**Sus scrofa SLC37A3 Solute carrier family 37 member 3**

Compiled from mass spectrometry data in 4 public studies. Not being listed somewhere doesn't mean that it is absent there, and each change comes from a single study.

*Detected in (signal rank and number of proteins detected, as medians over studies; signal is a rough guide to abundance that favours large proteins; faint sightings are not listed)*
- proximal colon; #2200 of 3500 (1 study)
- pancreatic ductal organoids; #3600 of 8300 (1 study)
- pancreas; #4000 of 6000 (1 study)
- pituitary gland; #4300 of 6400 (1 study)